Title: Uncharacterized protein (PA14_48400), Pseudomonas aeruginosa

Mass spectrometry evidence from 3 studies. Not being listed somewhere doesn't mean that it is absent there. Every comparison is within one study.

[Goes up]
nutrient-replete growth vs 48 h nitrogen starvation — Pseudomonas aeruginosa UCBPP-PA14 cells in MOPS minimal medium — 74× (n=4)

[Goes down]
10 µM calprotectin vs untreated — Pseudomonas aeruginosa PA14 cells grown in metal-replete chemically defined medium — 5.2× (n=5)
6 h vs 1 h of growth — Pseudomonas aeruginosa PA14 liquid cultures — 2.7× (n=4)
10 h vs 1 h of growth — Pseudomonas aeruginosa PA14 liquid cultures — 3.8× (n=4)